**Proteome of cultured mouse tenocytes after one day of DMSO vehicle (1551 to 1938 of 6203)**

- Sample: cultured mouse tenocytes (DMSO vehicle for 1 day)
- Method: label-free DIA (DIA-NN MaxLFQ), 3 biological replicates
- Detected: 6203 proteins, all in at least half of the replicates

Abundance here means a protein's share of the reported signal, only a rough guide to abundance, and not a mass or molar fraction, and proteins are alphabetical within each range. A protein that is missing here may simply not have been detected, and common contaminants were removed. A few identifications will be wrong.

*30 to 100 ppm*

| gene name | protein id | name |
| --- | --- | --- |
| Abcg2 | Q7TMS5 | Broad substrate specificity ATP-binding cassette transporter ABCG2 |
| Abraxas2 | Q3TCJ1 | BRISC complex subunit Abraxas 2 |
| Acad8 | Q9D7B6 | Isobutyryl-CoA dehydrogenase, mitochondrial |
| Acads | Q07417 | Short-chain specific acyl-CoA dehydrogenase, mitochondrial |
| Acat2 | Q8CAY6 | Acetyl-CoA acetyltransferase, cytosolic |
| Aco1 | P28271 | Cytoplasmic aconitate hydratase |
| Acot2 | Q9QYR9 | Acyl-coenzyme A thioesterase 2, mitochondrial |
| Acsl4 | Q9QUJ7 | Long-chain-fatty-acid--CoA ligase 4 |
| Actr1b | Q8R5C5 | Beta-centractin |
| Adam17 | Q9Z0F8 | Disintegrin and metalloproteinase domain-containing protein 17 |
| Adam9 | Q61072 | Disintegrin and metalloproteinase domain-containing protein 9 |
| Adprh | P54923 | ADP-ribosylhydrolase ARH1 |
| Ago2 | Q8CJG0 | Protein argonaute-2 |
| Agps | Q8C0I1 | Alkyldihydroxyacetonephosphate synthase, peroxisomal |
| Ahctf1 | Q8CJF7 | Protein ELYS |
| Ahcyl2 | Q68FL4 | Putative adenosylhomocysteinase 3 |
| Angptl2 | Q9R045 | Angiopoietin-related protein 2 |
| Ankh | Q9JHZ2 | Mineralization regulator ANKH |
| Anp32e | P97822 | Acidic leucine-rich nuclear phosphoprotein 32 family member E |
| Ap1g1 | P22892 | AP-1 complex subunit gamma-1 |
| Ap3m1 | Q9JKC8 | AP-3 complex subunit mu-1 |
| Apmap | Q9D7N9 | Adipocyte plasma membrane-associated protein |
| Araf | P04627 | Serine/threonine-protein kinase A-Raf |
| Arfgap3 | Q9D8S3 | ADP-ribosylation factor GTPase-activating protein 3 |
| Arhgef1 | Q61210 | Rho guanine nucleotide exchange factor 1 |
| Arl1 | P61211 | ADP-ribosylation factor-like protein 1 |
| Arsb | P50429 | Arylsulfatase B |
| Asl | Q91YI0 | Argininosuccinate lyase |
| Atp13a1 | Q9EPE9 | Endoplasmic reticulum transmembrane helix translocase |
| Atp1a3 | Q6PIC6 | Sodium/potassium-transporting ATPase subunit alpha-3 |
| Atp5mg | Q9CPQ8 | ATP synthase F(0) complex subunit g, mitochondrial |
| Atp5pd | Q9DCX2 | ATP synthase peripheral stalk subunit d, mitochondrial |
| Atp6v0a1 | Q9Z1G4 | V-type proton ATPase 116 kDa subunit a 1 |
| Atxn2 | O70305 | Ataxin-2 |
| Baz1b | Q9Z277 | Tyrosine-protein kinase BAZ1B |
| Bnip1 | Q6QD59 | Vesicle transport protein SEC20 |
| Bpnt2 | Q80V26 | Golgi-resident adenosine 3',5'-bisphosphate 3'-phosphatase |
| Capn1 | O35350 | Calpain-1 catalytic subunit |
| Cavin3 | Q91VJ2 | Caveolae-associated protein 3 |
| Cbr3 | Q8K354 | Carbonyl reductase [NADPH] 3 |
| Cbx1 | P83917 | Chromobox protein homolog 1 |
| Cbx4 | O55187 | E3 SUMO-protein ligase CBX4 |
| Ccar1 | Q8CH18 | Cell division cycle and apoptosis regulator protein 1 |
| Ccar2 | Q8VDP4 | Cell cycle and apoptosis regulator protein 2 |
| Ccdc124 | Q9D8X2 | Coiled-coil domain-containing protein 124 |
| Cd109 | Q8R422 | CD109 antigen |
| Cd151 | O35566 | CD151 antigen |
| Cd2ap | Q9JLQ0 | CD2-associated protein |
| Cdc123 | Q8CII2 | Translation initiation factor eIF2 assembly protein |
| Cdc23 | Q8BGZ4 | Cell division cycle protein 23 homolog |
| Cdc5l | Q6A068 | Cell division cycle 5-like protein |
| Celf1 | P28659 | CUGBP Elav-like family member 1 |
| Cep170 | Q6A065 | Centrosomal protein of 170 kDa |
| Cept1 | Q8BGS7 | Choline/ethanolaminephosphotransferase 1 |
| Cfdp1 | O88271 | Craniofacial development protein 1 |
| Cgnl1 | Q6AW69 | Cingulin-like protein 1 |
| Chmp1b2 | Q9CQD4 | Charged multivesicular body protein 1B2 |
| Chordc1 | Q9D1P4 | Cysteine and histidine-rich domain-containing protein 1 |
| Ciao1 | Q99KN2 | Probable cytosolic iron-sulfur protein assembly protein CIAO1 |
| Cilk1 | Q9JKV2 | Serine/threonine-protein kinase ICK |
| Clasp1 | Q80TV8 | CLIP-associating protein 1 |
| Clip2 | Q9Z0H8 | CAP-Gly domain-containing linker protein 2 |
| Cmas | Q99KK2 | N-acylneuraminate cytidylyltransferase |
| Cnot1 | Q6ZQ08 | CCR4-NOT transcription complex subunit 1 |
| Cnot3 | Q8K0V4 | CCR4-NOT transcription complex subunit 3 |
| Cnpy3 | Q9DAU1 | Protein canopy homolog 3 |
| Cobll1 | Q3UMF0 | Cordon-bleu protein-like 1 |
| Cog7 | Q3UM29 | Conserved oligomeric Golgi complex subunit 7 |
| Col11a1 | Q61245 | Collagen alpha-1(XI) chain |
| Col4a1 | P02463 | Collagen alpha-1(IV) chain |
| Col6a2 | Q02788 | Collagen alpha-2(VI) chain |
| Copg2 | Q9QXK3 | Coatomer subunit gamma-2 |
| Cops5 | O35864 | COP9 signalosome complex subunit 5 |
| Cops6 | O88545 | COP9 signalosome complex subunit 6 |
| Copz2 | Q9JHH9 | Coatomer subunit zeta-2 |
| Cotl1 | Q9CQI6 | Coactosin-like protein |
| Cpsf3 | Q9QXK7 | Cleavage and polyadenylation specificity factor subunit 3 |
| Cpsf7 | Q8BTV2 | Cleavage and polyadenylation specificity factor subunit 7 |
| Cpt2 | P52825 | Carnitine O-palmitoyltransferase 2, mitochondrial |
| Crk | Q64010 | Adapter molecule crk |
| Csnk1a1 | Q8BK63 | Casein kinase I isoform alpha |
| Csnk1d | Q9DC28 | Casein kinase I isoform delta |
| Csnk2a1 | Q60737 | Casein kinase II subunit alpha |
| Ctbp2 | P56546 | C-terminal-binding protein 2 |
| Cth | Q8VCN5 | Cystathionine gamma-lyase |
| Ctnnb1 | Q02248 | Catenin beta-1 |
| Ctsk | P55097 | Cathepsin K |
| Cttnbp2nl | Q99LJ0 | CTTNBP2 N-terminal-like protein |
| Cul7 | Q8VE73 | Cullin-7 |
| Cwc15 | Q9JHS9 | Spliceosome-associated protein CWC15 homolog |
| Cyb5a | P56395 | Cytochrome b5 |
| Cyb5b | Q9CQX2 | Cytochrome b5 type B |
| Cyb5r1 | Q9DB73 | NADH-cytochrome b5 reductase 1 |
| Cyc1 | Q9D0M3 | Cytochrome c1, heme protein, mitochondrial |
| Cycs | P62897 | Cytochrome c, somatic |
| Cyrib | Q921M7 | CYFIP-related Rac1 interactor B |
| Dag1 | Q62165 | Dystroglycan 1 |
| Dcakd | Q8BHC4 | Dephospho-CoA kinase domain-containing protein |
| Dcps | Q9DAR7 | m7GpppX diphosphatase |
| Dctn3 | Q9Z0Y1 | Dynactin subunit 3 |
| Dctn5 | Q9QZB9 | Dynactin subunit 5 |
| Ddi2 | A2ADY9 | Protein DDI1 homolog 2 |
| Ddrgk1 | Q80WW9 | DDRGK domain-containing protein 1 |
| Dek | Q7TNV0 | Protein DEK |
| Dennd10 | Q9D8N2 | DENN domain-containing protein 10 |
| Dglucy | Q8BH86 | D-glutamate cyclase, mitochondrial |
| Dhrs4 | Q99LB2 | Dehydrogenase/reductase SDR family member 4 |
| Dhx36 | Q8VHK9 | ATP-dependent DNA/RNA helicase DHX36 |
| Dis3 | Q9CSH3 | Exosome complex exonuclease RRP44 |
| Dlg1 | Q811D0 | Disks large homolog 1 |
| Dnajb6 | O54946 | DnaJ homolog subfamily B member 6 |
| Dnajc2 | P54103 | DnaJ homolog subfamily C member 2 |
| Dnm1 | P39053 | Dynamin-1 |
| Dpy19l1 | A6X919 | Protein C-mannosyl-transferase DPY19L1 |
| Dynll1 | P63168 | Dynein light chain 1, cytoplasmic |
| Eci2 | Q9WUR2 | Enoyl-CoA delta isomerase 2 |
| Eef1e1 | Q9D1M4 | Eukaryotic translation elongation factor 1 epsilon-1 |
| Efemp2 | Q9WVJ9 | EGF-containing fibulin-like extracellular matrix protein 2 |
| Eif1 | P48024 | Eukaryotic translation initiation factor 1 |
| Eif4g3 | Q80XI3 | Eukaryotic translation initiation factor 4 gamma 3 |
| Eno2 | P17183 | Gamma-enolase |
| Eps8 | Q08509 | Epidermal growth factor receptor kinase substrate 8 |
| Etfdh | Q921G7 | Electron transfer flavoprotein-ubiquinone oxidoreductase, mitochondrial |
| Faf2 | Q3TDN2 | FAS-associated factor 2 |
| Fam114a1 | Q9D281 | Protein Noxp20 |
| Fat3 | Q8BNA6 | Protocadherin Fat 3 |
| Fis1 | Q9CQ92 | Mitochondrial fission 1 protein |
| Fkbp5 | Q64378 | Peptidyl-prolyl cis-trans isomerase FKBP5 |
| Flot1 | O08917 | Flotillin-1 |
| Fndc3a | Q8BX90 | Fibronectin type-III domain-containing protein 3A |
| Gar1 | Q9CY66 | H/ACA ribonucleoprotein complex subunit 1 |
| Gclc | P97494 | Glutamate--cysteine ligase catalytic subunit |
| Gemin5 | Q8BX17 | Gem-associated protein 5 |
| Gfm1 | Q8K0D5 | Elongation factor G, mitochondrial |
| Gfus | P23591 | GDP-L-fucose synthase |
| Ggct | Q9D7X8 | Gamma-glutamylcyclotransferase |
| Ggcx | Q9QYC7 | Vitamin K-dependent gamma-carboxylase |
| Gla | P51569 | Alpha-galactosidase A |
| Glb1 | P23780 | Beta-galactosidase |
| Glyr1 | Q922P9 | Cytokine-like nuclear factor N-PAC |
| Gmds | Q8K0C9 | GDP-mannose 4,6 dehydratase |
| Gnai3 | Q9DC51 | Guanine nucleotide-binding protein G(i) subunit alpha-3 |
| Gnaq | P21279 | Guanine nucleotide-binding protein G(q) subunit alpha |
| Gnb4 | P29387 | Guanine nucleotide-binding protein subunit beta-4 |
| Golm2 | Q6P2L7 | Protein GOLM2 |
| Gopc | Q8BH60 | Golgi-associated PDZ and coiled-coil motif-containing protein |
| Gpd1l | Q3ULJ0 | Glycerol-3-phosphate dehydrogenase 1-like protein |
| Gtpbp4 | Q99ME9 | GTP-binding protein 4 |
| Gusb | P12265 | Beta-glucuronidase |
| Gyg1 | Q9R062 | Glycogenin-1 |
| Hcfc1 | Q61191 | Host cell factor 1 |
| Hdac2 | P70288 | Histone deacetylase 2 |
| Heatr3 | Q8BQM4 | HEAT repeat-containing protein 3 |
| Hexa | P29416 | Beta-hexosaminidase subunit alpha |
| Hint1 | P70349 | Adenosine 5'-monophosphoramidase HINT1 |
| Hmox2 | O70252 | Heme oxygenase 2 |
| Hnrnph2 | P70333 | Heterogeneous nuclear ribonucleoprotein H2 |
| Hnrnpll | Q921F4 | Heterogeneous nuclear ribonucleoprotein L-like |
| Hook3 | Q8BUK6 | Protein Hook homolog 3 |
| Hspa14 | Q99M31 | Heat shock 70 kDa protein 14 |
| Hspa4l | P48722 | Heat shock 70 kDa protein 4L |
| Hspb1 | P14602 | Heat shock protein beta-1 |
| Igbp1 | Q61249 | Immunoglobulin-binding protein 1 |
| Il1rap | Q61730 | Interleukin-1 receptor accessory protein |
| Il6st | Q00560 | Interleukin-6 receptor subunit beta |
| Impact | O55091 | Protein IMPACT |
| Inppl1 | Q6P549 | Phosphatidylinositol 3,4,5-trisphosphate 5-phosphatase 2 |
| Itfg1 | Q99KW9 | T-cell immunomodulatory protein |
| Itgb5 | O70309 | Integrin beta-5 |
| Itsn1 | Q9Z0R4 | Intersectin-1 |
| Kdsr | Q6GV12 | 3-ketodihydrosphingosine reductase |
| Khsrp | Q3U0V1 | Far upstream element-binding protein 2 |
| Kif1b | Q60575 | Kinesin-like protein KIF1B |
| Klkb1 | P26262 | Plasma kallikrein |
| Kpna6 | O35345 | Importin subunit alpha-7 |
| Lamc1 | P02468 | Laminin subunit gamma-1 |
| Larp4b | Q6A0A2 | La-related protein 4B |
| Letm1 | Q9Z2I0 | Mitochondrial proton/calcium exchanger protein |
| Lgals3 | P16110 | Galectin-3 |
| Lnpk | Q7TQ95 | Endoplasmic reticulum junction formation protein lunapark |
| Lrrc40 | Q9CRC8 | Leucine-rich repeat-containing protein 40 |
| Lrrc47 | Q505F5 | Leucine-rich repeat-containing protein 47 |
| Lsm12 | Q9D0R8 | Protein LSM12 |
| Lsm2 | O35900 | U6 snRNA-associated Sm-like protein LSm2 |
| Luc7l2 | Q7TNC4 | Putative RNA-binding protein Luc7-like 2 |
| Lztfl1 | Q9JHQ5 | Leucine zipper transcription factor-like protein 1 |
| Macf1 | Q9QXZ0 | Microtubule-actin cross-linking factor 1, isoforms 1/2/3/4 |
| Mad2l1 | Q9Z1B5 | Mitotic spindle assembly checkpoint protein MAD2A |
| Maged1 | Q9QYH6 | Melanoma-associated antigen D1 |
| Magt1 | Q9CQY5 | Dolichyl-diphosphooligosaccharide--protein glycosyltransferase subunit MAGT1 |
| Maob | Q8BW75 | Amine oxidase [flavin-containing] B |
| Map2k4 | P47809 | Dual specificity mitogen-activated protein kinase kinase 4 |
| Map3k20 | Q9ESL4 | Mitogen-activated protein kinase kinase kinase 20 |
| Map4k5 | Q8BPM2 | Mitogen-activated protein kinase kinase kinase kinase 5 |
| Mapre2 | Q8R001 | Microtubule-associated protein RP/EB family member 2 |
| Mapre3 | Q6PER3 | Microtubule-associated protein RP/EB family member 3 |
| Marcksl1 | P28667 | MARCKS-related protein |
| Mcm4 | P49717 | DNA replication licensing factor MCM4 |
| Mcts1 | Q9DB27 | Malignant T-cell-amplified sequence 1 |
| Metap1 | Q8BP48 | Methionine aminopeptidase 1 |
| Metap2 | O08663 | Methionine aminopeptidase 2 |
| Mia3 | Q8BI84 | Transport and Golgi organization protein 1 homolog |
| Mical2 | Q8BML1 | [F-actin]-monooxygenase MICAL2 |
| Mob4 | Q6PEB6 | MOB-like protein phocein |
| Mpdu1 | Q9R0Q9 | Mannose-P-dolichol utilization defect 1 protein |
| Mprip | P97434 | Myosin phosphatase Rho-interacting protein |
| Mrpl40 | Q9Z2Q5 | Large ribosomal subunit protein mL40 |
| Mttp | O08601 | Microsomal triglyceride transfer protein large subunit |
| Mxra8 | Q9DBV4 | Matrix remodeling-associated protein 8 |
| Mycbp2 | Q7TPH6 | E3 ubiquitin-protein ligase MYCBP2 |
| Myo5a | Q99104 | Unconventional myosin-Va |
| Naa25 | Q8BWZ3 | N-alpha-acetyltransferase 25, NatB auxiliary subunit |
| Nab2 | Q61127 | NGFI-A-binding protein 2 |
| Nacc1 | Q7TSZ8 | Nucleus accumbens-associated protein 1 |
| Nat10 | Q8K224 | RNA cytidine acetyltransferase |
| Ncapd2 | Q8K2Z4 | Condensin complex subunit 1 |
| Ncbp1 | Q3UYV9 | Nuclear cap-binding protein subunit 1 |
| Nceh1 | Q8BLF1 | Neutral cholesterol ester hydrolase 1 |
| Ndufa4l2 | Q4FZG9 | NADH dehydrogenase [ubiquinone] 1 alpha subcomplex subunit 4-like 2 |
| Ndufb10 | Q9DCS9 | NADH dehydrogenase [ubiquinone] 1 beta subcomplex subunit 10 |
| Ndufb5 | Q9CQH3 | NADH dehydrogenase [ubiquinone] 1 beta subcomplex subunit 5, mitochondrial |
| Ndufs2 | Q91WD5 | NADH dehydrogenase [ubiquinone] iron-sulfur protein 2, mitochondrial |
| Ndufs3 | Q9DCT2 | NADH dehydrogenase [ubiquinone] iron-sulfur protein 3, mitochondrial |
| Ndufs5 | Q99LY9 | NADH dehydrogenase [ubiquinone] iron-sulfur protein 5 |
| Nefl | P08551 | Neurofilament light polypeptide |
| Nek7 | Q9ES74 | Serine/threonine-protein kinase Nek7 |
| Nek9 | Q8K1R7 | Serine/threonine-protein kinase Nek9 |
| Nifk | Q91VE6 | MKI67 FHA domain-interacting nucleolar phosphoprotein |
| Nln | Q91YP2 | Neurolysin, mitochondrial |
| Nmd3 | Q99L48 | 60S ribosomal export protein NMD3 |
| Nop16 | Q9CPT5 | Nucleolar protein 16 |
| Nucb2 | P81117 | Nucleobindin-2 |
| Nudt3 | Q9JI46 | Diphosphoinositol polyphosphate phosphohydrolase 1 |
| Nufip2 | Q5F2E7 | FMR1-interacting protein NUFIP2 |
| Numbl | O08919 | Numb-like protein |
| Nup107 | Q8BH74 | Nuclear pore complex protein Nup107 |
| Nup133 | Q8R0G9 | Nuclear pore complex protein Nup133 |
| Nup155 | Q99P88 | Nuclear pore complex protein Nup155 |
| Nup88 | Q8CEC0 | Nuclear pore complex protein Nup88 |
| Nup98 | Q6PFD9 | Nuclear pore complex protein Nup98-Nup96 |
| Nxf1 | Q99JX7 | Nuclear RNA export factor 1 |
| Osbp | Q3B7Z2 | Oxysterol-binding protein 1 |
| P3h4 | Q8K2B0 | Endoplasmic reticulum protein SC65 |
| Paip1 | Q8VE62 | Polyadenylate-binding protein-interacting protein 1 |
| Palm | Q9Z0P4 | Paralemmin-1 |
| Papss1 | Q60967 | Bifunctional 3'-phosphoadenosine 5'-phosphosulfate synthase 1 |
| Pbdc1 | Q9D0B6 | Protein PBDC1 |
| Pbxip1 | Q3TVI8 | Pre-B-cell leukemia transcription factor-interacting protein 1 |
| Pcyt1a | P49586 | Choline-phosphate cytidylyltransferase A |
| Pdcd11 | Q6NS46 | Protein RRP5 homolog |
| Pfkm | P47857 | ATP-dependent 6-phosphofructokinase, muscle type |
| Pgrmc2 | Q80UU9 | Membrane-associated progesterone receptor component 2 |
| Piezo1 | E2JF22 | Piezo-type mechanosensitive ion channel component 1 |
| Pip4p2 | Q9CZX7 | Type 2 phosphatidylinositol 4,5-bisphosphate 4-phosphatase |
| Plscr3 | Q9JIZ9 | Phospholipid scramblase 3 |
| Pmpca | Q9DC61 | Mitochondrial-processing peptidase subunit alpha |
| Pmpcb | Q9CXT8 | Mitochondrial-processing peptidase subunit beta |
| Pofut2 | Q8VHI3 | GDP-fucose protein O-fucosyltransferase 2 |
| Polr2b | Q8CFI7 | DNA-directed RNA polymerase II subunit RPB2 |
| Polr2k | Q63871 | DNA-directed RNA polymerases I, II, and III subunit RPABC4 |
| Ppfibp1 | Q8C8U0 | Liprin-beta-1 |
| Ppm1a | P49443 | Protein phosphatase 1A |
| Ppm1b | P36993 | Protein phosphatase 1B |
| Ppme1 | Q8BVQ5 | Protein phosphatase methylesterase 1 |
| Ppp1r7 | Q3UM45 | Protein phosphatase 1 regulatory subunit 7 |
| Ppp4r3a | Q6P2K6 | Serine/threonine-protein phosphatase 4 regulatory subunit 3A |
| Ppp5c | Q60676 | Serine/threonine-protein phosphatase 5 |
| Prnp | P04925 | Major prion protein |
| Prpf3 | Q922U1 | U4/U6 small nuclear ribonucleoprotein Prp3 |
| Prpf6 | Q91YR7 | Pre-mRNA-processing factor 6 |
| Psmd9 | Q9CR00 | 26S proteasome non-ATPase regulatory subunit 9 |
| Psmg1 | Q9JK23 | Proteasome assembly chaperone 1 |
| Psph | Q99LS3 | Phosphoserine phosphatase |
| Ptbp3 | Q8BHD7 | Polypyrimidine tract-binding protein 3 |
| Ptgr3 | Q8BGC4 | Prostaglandin reductase-3 |
| Ptma | P26350 | Prothymosin alpha |
| Ptpa | P58389 | Serine/threonine-protein phosphatase 2A activator |
| Pum3 | Q8BKS9 | Pumilio homolog 3 |
| Rab23 | P35288 | Ras-related protein Rab-23 |
| Rab33b | O35963 | Ras-related protein Rab-33B |
| Rab34 | Q64008 | Ras-related protein Rab-34 |
| Rab3gap2 | Q8BMG7 | Rab3 GTPase-activating protein non-catalytic subunit |
| Rab5a | Q9CQD1 | Ras-related protein Rab-5A |
| Rab8b | P61028 | Ras-related protein Rab-8B |
| Rab9a | Q9R0M6 | Ras-related protein Rab-9A |
| Rad23a | P54726 | UV excision repair protein RAD23 homolog A |
| Ranbp10 | Q6VN19 | Ran-binding protein 10 |
| Rasa3 | Q60790 | Ras GTPase-activating protein 3 |
| Rbpj | P31266 | Recombining binding protein suppressor of hairless |
| Rbx1 | P62878 | E3 ubiquitin-protein ligase RBX1 |
| Rela | Q04207 | Transcription factor p65 |
| Rer1 | Q9CQU3 | Protein RER1 |
| Rhog | P84096 | Rho-related GTP-binding protein RhoG |
| Rin1 | Q921Q7 | Ras and Rab interactor 1 |
| Ripk1 | Q60855 | Receptor-interacting serine/threonine-protein kinase 1 |
| Rnpep | Q8VCT3 | Aminopeptidase B |
| Rnps1 | Q99M28 | RNA-binding protein with serine-rich domain 1 |
| Rock1 | P70335 | Rho-associated protein kinase 1 |
| Rraga | Q80X95 | Ras-related GTP-binding protein A |
| Rrp9 | Q91WM3 | U3 small nucleolar RNA-interacting protein 2 |
| Rrs1 | Q9CYH6 | Ribosome biogenesis regulatory protein homolog |
| RTRAF | Q9CQE8 | RNA transcription, translation and transport factor protein |
| Sart3 | Q9JLI8 | Spliceosome associated factor 3, U4/U6 recycling protein |
| Scamp3 | O35609 | Secretory carrier-associated membrane protein 3 |
| Scarb2 | O35114 | Lysosome membrane protein 2 |
| Sccpdh | Q8R127 | Saccharopine dehydrogenase-like oxidoreductase |
| Scd1 | P13516 | Acyl-CoA desaturase 1 |
| Setd3 | Q91WC0 | Actin-histidine N-methyltransferase |
| Sf1 | Q64213 | Splicing factor 1 |
| Sgta | Q8BJU0 | Small glutamine-rich tetratricopeptide repeat-containing protein alpha |
| Sh3pxd2b | A2AAY5 | SH3 and PX domain-containing protein 2B |
| Slc16a1 | P53986 | Monocarboxylate transporter 1 |
| Slc25a10 | Q9QZD8 | Mitochondrial dicarboxylate carrier |
| Slc25a20 | Q9Z2Z6 | Mitochondrial carnitine/acylcarnitine carrier protein |
| Slc39a14 | Q75N73 | Metal cation symporter ZIP14 |
| Smarca4 | Q3TKT4 | SWI/SNF-related matrix-associated actin-dependent regulator of chromatin subfamily A member 4 |
| Smc2 | Q8CG48 | Structural maintenance of chromosomes protein 2 |
| Smc3 | Q9CW03 | Structural maintenance of chromosomes protein 3 |
| Smtn | Q921U8 | Smoothelin |
| Snap23 | O09044 | Synaptosomal-associated protein 23 |
| Snrnp40 | Q6PE01 | U5 small nuclear ribonucleoprotein 40 kDa protein |
| Sorbs1 | Q62417 | Sorbin and SH3 domain-containing protein 1 |
| Sorbs3 | Q9R1Z8 | Vinexin |
| Sparc | P07214 | SPARC |
| Spart | Q8R1X6 | Spartin |
| Sppl2a | Q9JJF9 | Signal peptide peptidase-like 2A |
| Sptlc1 | O35704 | Serine palmitoyltransferase 1 |
| Srpra | Q9DBG7 | Signal recognition particle receptor subunit alpha |
| Srrm1 | Q52KI8 | Serine/arginine repetitive matrix protein 1 |
| Srsf4 | Q8VE97 | Serine/arginine-rich splicing factor 4 |
| Ssbp1 | Q9CYR0 | Single-stranded DNA-binding protein, mitochondrial |
| Stau1 | Q9Z108 | Double-stranded RNA-binding protein Staufen homolog 1 |
| Stoml2 | Q99JB2 | Stomatin-like protein 2, mitochondrial |
| Ston1 | Q8CDJ8 | Stonin-1 |
| Strn4 | P58404 | Striatin-4 |
| Stx7 | O70439 | Syntaxin-7 |
| Suclg2 | Q9Z2I8 | Succinate--CoA ligase [GDP-forming] subunit beta, mitochondrial |
| Sumo1 | P63166 | Small ubiquitin-related modifier 1 |
| Supt5h | O55201 | Transcription elongation factor SPT5 |
| Taok1 | Q5F2E8 | Serine/threonine-protein kinase TAO1 |
| Tbcc | Q8VCN9 | Tubulin-specific chaperone C |
| Tbcd | Q8BYA0 | Tubulin-specific chaperone D |
| Tbl1x | Q9QXE7 | F-box-like/WD repeat-containing protein TBL1X |
| Tcerg1 | Q8CGF7 | Transcription elongation regulator 1 |
| Tead1 | P30051 | Transcriptional enhancer factor TEF-1 |
| Tex2 | Q6ZPJ0 | Testis-expressed protein 2 |
| Thop1 | Q8C1A5 | Thimet oligopeptidase |
| Timm50 | Q9D880 | Mitochondrial import inner membrane translocase subunit TIM50 |
| Timp1 | P12032 | Metalloproteinase inhibitor 1 |
| Tkfc | Q8VC30 | Triokinase/FMN cyclase |
| Tln2 | Q71LX4 | Talin-2 |
| Tm9sf4 | Q8BH24 | Transmembrane 9 superfamily member 4 |
| Tmed2 | Q9R0Q3 | Transmembrane emp24 domain-containing protein 2 |
| Tmed3 | Q78IS1 | Transmembrane emp24 domain-containing protein 3 |
| Tmod3 | Q9JHJ0 | Tropomodulin-3 |
| Tmtc3 | Q8BRH0 | Protein O-mannosyl-transferase TMTC3 |
| Tmx2 | Q9D710 | Thioredoxin-related transmembrane protein 2 |
| Tomm20 | Q9DCC8 | Mitochondrial import receptor subunit TOM20 homolog |
| Tor1aip1 | Q921T2 | Torsin-1A-interacting protein 1 |
| Tor1aip2 | Q8BYU6 | Torsin-1A-interacting protein 2 |
| Trmt5 | Q9D0C4 | tRNA (guanine(37)-N(1))-methyltransferase |
| Trnt1 | Q8K1J6 | CCA tRNA nucleotidyltransferase 1, mitochondrial |
| Tsg101 | Q61187 | Tumor susceptibility gene 101 protein |
| Tsnax | Q9QZE7 | Translin-associated protein X |
| Twf2 | Q9Z0P5 | Twinfilin-2 |
| Ubap2 | Q91VX2 | Ubiquitin-associated protein 2 |
| Ube2z | Q3UE37 | Ubiquitin-conjugating enzyme E2 Z |
| Ubxn1 | Q922Y1 | UBX domain-containing protein 1 |
| Ubxn4 | Q8VCH8 | UBX domain-containing protein 4 |
| Usp4 | P35123 | Ubiquitin carboxyl-terminal hydrolase 4 |
| Usp7 | Q6A4J8 | Ubiquitin carboxyl-terminal hydrolase 7 |
| Vamp7 | P70280 | Vesicle-associated membrane protein 7 |
| Vamp8 | O70404 | Vesicle-associated membrane protein 8 |
| Vps26b | Q8C0E2 | Vacuolar protein sorting-associated protein 26B |
| Vps36 | Q91XD6 | Vacuolar protein-sorting-associated protein 36 |
| Vrk1 | Q80X41 | Serine/threonine-protein kinase VRK1 |
| Washc2 | Q6PGL7 | WASH complex subunit 2 |
| Wbp11 | Q923D5 | WW domain-binding protein 11 |
| Wdr12 | Q9JJA4 | Ribosome biogenesis protein WDR12 |
| Wdr43 | Q6ZQL4 | WD repeat-containing protein 43 |
| Wdr6 | Q99ME2 | tRNA (34-2'-O)-methyltransferase regulator WDR6 |
| Wdr77 | Q99J09 | Methylosome protein WDR77 |
| Wfs1 | P56695 | Wolframin |
| Xpo7 | Q9EPK7 | Exportin-7 |
| Xrcc5 | P27641 | X-ray repair cross-complementing protein 5 |
| Xrn2 | Q9DBR1 | 5'-3' exoribonuclease 2 |
| Yme1l1 | O88967 | ATP-dependent zinc metalloprotease YME1L1 |
| Znf326 | O88291 | DBIRD complex subunit ZNF326 |